== Saccharomyces cerevisiae EMP47 Protein EMP47 ==

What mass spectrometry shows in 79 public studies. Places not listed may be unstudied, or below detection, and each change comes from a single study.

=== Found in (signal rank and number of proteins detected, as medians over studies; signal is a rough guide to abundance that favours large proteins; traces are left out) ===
- colonies; no. 770 of 2500 (1 study)
- cultured cells; no. 920 of 3200 (73 studies, middle half 720 to 1100)
- meiotic cells; no. 980 of 2600 (1 study)

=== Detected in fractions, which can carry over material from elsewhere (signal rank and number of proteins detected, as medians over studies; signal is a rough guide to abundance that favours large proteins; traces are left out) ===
- cultured cells, carbonate-washed membranes; no. 65 of 2900 (1 study)
- cultured cells, ER membranes, Elo3 immunoisolation; no. 91 of 2100 (1 study)
- cultured cells, 24,000 g pellet; no. 210 of 3400 (1 study)
- cultured cells, 12,000 g pellet; no. 260 of 3600 (1 study)
- cultured cells, crude membranes; no. 260 of 3500 (1 study)
- cultured cells, vacuolar membrane; no. 260 of 2600 (1 study)
- cultured cells, 78,000 g pellet; no. 310 of 2800 (1 study)
- cultured cells, insoluble fraction; no. 430 of 3000 (2 studies, 370 to 480)
- cultured cells, soluble fraction; no. 350 of 1800 (1 study)
- cultured cells, nucleus; no. 500 of 3400 (1 study)
- cultured cells, ER membranes, Rtn1 immunoisolation; no. 380 of 1600 (1 study)
- cultured cells, 1,000 g pellet; no. 620 of 3900 (1 study)
- cultured cells, 6,000 g pellet; no. 690 of 4000 (1 study)
- cultured cells, 3,000 g pellet; no. 710 of 3900 (1 study)
- cultured cells, chromatin; no. 980 of 4000 (1 study)

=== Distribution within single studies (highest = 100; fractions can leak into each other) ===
- fractions of cultured cells: carbonate-washed membranes 100, ER membranes, Rtn1 immunoisolation 57, crude membranes 42, whole 13
- fractions of cultured cells: 24,000 g pellet 100, 12,000 g pellet 76, 78,000 g pellet 51, 1,000 g pellet 42, down to cytosol 1

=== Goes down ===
- 42 °C for 60 min vs 25 °C, Hsf1-depleted Msn2/4-deleted cells — Saccharomyces cerevisiae cells — 3.8× (n=3)
- 37 °C for 60 min vs 25 °C, Hsf1-depleted Msn2/4-deleted cells — Saccharomyces cerevisiae cells — 3× (n=3)
- Hsf1 depletion with Msn2/Msn4 deletion vs wild type, at 37 °C for 60 min — Saccharomyces cerevisiae cells — 2.4× (n=3)
- desiccated and rehydrated soluble fraction vs total lysate — clarified lysate of Saccharomyces cerevisiae BY4742 cells from log-phase culture — 1.9× (n=3)

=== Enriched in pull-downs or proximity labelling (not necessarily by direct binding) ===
- Cdc48-FLAG pull-down vs untagged control, at 48 h of growth — anti-FLAG pull-downs from Saccharomyces cerevisiae cells — quantified only in Cdc48 48 h (n=4)
- TurboID-V5-Rts3 vs TurboID-V5-Envy — streptavidin pull-downs from biotin-labelled Saccharomyces cerevisiae cells treated with rapamycin (200 ng/ml, 30 min) — 2.5× (n=3)

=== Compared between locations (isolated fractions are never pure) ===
- Elo3-isolated ER membranes vs whole cell lysate — Saccharomyces cerevisiae cells expressing Elo3 bait grown in SCD complete medium — 15× higher (n=3)
- Rtn1-isolated ER membranes vs whole cell lysate — Saccharomyces cerevisiae cells expressing Rtn1 bait grown in SCD complete medium — 19× higher (n=3)